**Bos taurus AP1B1, AP complex subunit beta**

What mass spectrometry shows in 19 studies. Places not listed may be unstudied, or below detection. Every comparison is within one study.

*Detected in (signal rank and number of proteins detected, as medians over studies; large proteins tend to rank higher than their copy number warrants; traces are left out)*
* kidney; #280 of 5200 (1 study)
* testis; #700 of 4400 (1 study)
* submandibular gland; #610 of 3100 (1 study)
* anterior pituitary; #720 of 3800 (1 study)
* arcuate nucleus; #790 of 4300 (1 study)
* peripheral blood lymphocytes; #600 of 1900 (1 study)
* milk somatic cells; #620 of 1500 (1 study)
* rumen epithelium; #1000 of 3000 (1 study)
* MDBK cells; #1200 of 3100 (1 study)
* MDBK cells (Bos taurus with Caprine alphaherpesvirus 1); #1300 of 3100 (1 study)
* cumulus cells; #1200 of 2100 (1 study)
* blastocyst; #1300 of 2300 (1 study)
* 4-6 cell embryo; #1100 of 1600 (1 study)
* endometrial epithelial cells; #1100 of 1700 (1 study)
* sperm; #1500 of 2500 (1 study)
* myoblasts; #2100 of 4800 (1 study)
* granulosa cells; #2100 of 4100 (1 study)

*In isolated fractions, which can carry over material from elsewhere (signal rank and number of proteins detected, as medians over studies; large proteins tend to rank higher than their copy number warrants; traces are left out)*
* vitreous humor, extracellular vesicles; #280 of 970 (1 study)

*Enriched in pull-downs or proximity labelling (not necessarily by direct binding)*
* immunoprecipitates from bovine testis | anti-alpha4s pull-down vs OX8 control antibody pull-down | 3.9x (n=4)

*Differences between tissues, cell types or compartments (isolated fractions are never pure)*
* insoluble fraction of lens cortex fiber cells from bovine lenses | outer cortex region 1 vs outer cortex region 2 | 2.6x higher (n=4)